**Streptococcus pneumoniae rpsU, Small ribosomal subunit protein bS21**

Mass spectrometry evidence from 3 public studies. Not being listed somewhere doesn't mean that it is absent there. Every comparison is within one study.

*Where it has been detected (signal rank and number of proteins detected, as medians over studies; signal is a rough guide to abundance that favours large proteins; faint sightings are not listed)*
cultured cells; #240 of 1100 (3 studies, 230 to 460)

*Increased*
Streptococcus pneumoniae strain BHN100 cultured to exponential phase | in vivo-mimicking metal medium (IVM-CDM) vs standard CDM | 1.6x (n=3)

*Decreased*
Streptococcus pneumoniae serotype 2 strain D39 cells | SPD_0839 overexpression vs empty plasmid control | 1.7x (n=3)